Metabolites identified in pooled tissues of water dropwort (Oenanthe javanica)

Water dropwort (Oenanthe javanica) is a perennial aquatic plant of the carrot family (Apiaceae) that is eaten as a vegetable and used in traditional medicine in East Asia. Extracts from several of its tissues were pooled and analysed by liquid chromatography–tandem mass spectrometry. Compounds were named by matching their fragment spectra to reference libraries, so the list covers only a small, library-matchable part of the plant's chemistry.

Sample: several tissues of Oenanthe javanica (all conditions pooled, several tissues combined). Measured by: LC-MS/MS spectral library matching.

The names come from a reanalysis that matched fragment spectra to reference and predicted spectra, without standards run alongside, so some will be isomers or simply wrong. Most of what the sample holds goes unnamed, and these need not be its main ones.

- 3-O-Methylquercetin
- 5'-Deoxy-5'-(methylsulfinyl)adenosine
- 5'-Methylthioadenosine
- Adenine
- Choline
- Dihydroactinidiolide
- FMN
- Isoscoparin
- Loliolide
- N6-Succinyladenosine
- N6-Threonylcarbamoyladenosine
- Nicotinamide riboside
- Phe-Phe
- Phosphocholine
- Riboflavin
- Sinapic acid

Several of the named compounds are typical plant specialised metabolites: the flavonoids 3-O-methylquercetin and isoscoparin (a flavone C-glycoside), the hydroxycinnamic acid sinapic acid, and loliolide and dihydroactinidiolide, which arise from the breakdown of carotenoids. The rest are general metabolites, including riboflavin and FMN, choline and phosphocholine, and adenine-containing nucleosides such as 5'-methylthioadenosine, a by-product of polyamine and ethylene synthesis. Each compound was matched in a single run only, so individual identifications should be treated as tentative.